VIT_01s0026g02620 – Expansin, Vitis vinifera [A5AIN5]

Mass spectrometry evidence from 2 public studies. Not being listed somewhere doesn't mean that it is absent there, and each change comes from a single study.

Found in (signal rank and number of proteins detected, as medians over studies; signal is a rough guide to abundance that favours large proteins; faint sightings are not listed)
berry skin (Vitis vinifera with Vitis berlandieri with Vitis riparia) — rank 380 of 1000 (1 study)
leaf petiole — rank 1500 of 3900 (1 study)
leaf petiole (Vitis vinifera with Grapevine red blotch virus) — rank 2200 of 4000 (1 study)